Title: Canis lupus UGDH – UDP-glucose 6-dehydrogenase

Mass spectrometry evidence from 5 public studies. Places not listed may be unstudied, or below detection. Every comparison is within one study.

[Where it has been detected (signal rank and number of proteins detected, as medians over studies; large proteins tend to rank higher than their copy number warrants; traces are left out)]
mammary tumor	rank 580 of 2000 (1 study)
MDCK cells (Canis lupus familiaris with Influenza A virus)	rank 490 of 1300 (1 study)
SI-6 cells (Canis lupus familiaris with Influenza A virus)	rank 500 of 1300 (1 study)
endothelial colony-forming cells	rank 2700 of 7200 (1 study)

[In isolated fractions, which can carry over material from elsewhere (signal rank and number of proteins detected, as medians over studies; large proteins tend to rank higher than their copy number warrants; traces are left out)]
ileum, mucus	rank 180 of 3100 (1 study)
proximal colon, mucus	rank 240 of 3200 (1 study)
distal colon, mucus	rank 300 of 3600 (1 study)
jejunum, mucus	rank 300 of 3500 (1 study)
cecum, mucus	rank 310 of 2700 (1 study)
duodenum, mucus	rank 500 of 3300 (1 study)
dog uterine stromal cells, extracellular vesicles	rank 640 of 2200 (1 study)